**Macaca fascicularis ALDH1L1 10-formyltetrahydrofolate dehydrogenase [A0A7N9CZZ4]**

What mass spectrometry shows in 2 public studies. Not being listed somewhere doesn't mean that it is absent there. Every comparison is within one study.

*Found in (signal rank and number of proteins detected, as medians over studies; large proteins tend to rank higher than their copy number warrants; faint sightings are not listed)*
* spinal cord: #1000 of 5200 (1 study)
* cerebral cortex: #1200 of 5300 (1 study)

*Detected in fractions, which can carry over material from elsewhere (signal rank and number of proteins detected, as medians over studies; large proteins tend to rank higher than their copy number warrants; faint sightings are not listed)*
* cerebral cortex, synaptosomes: #1600 of 7900 (1 study)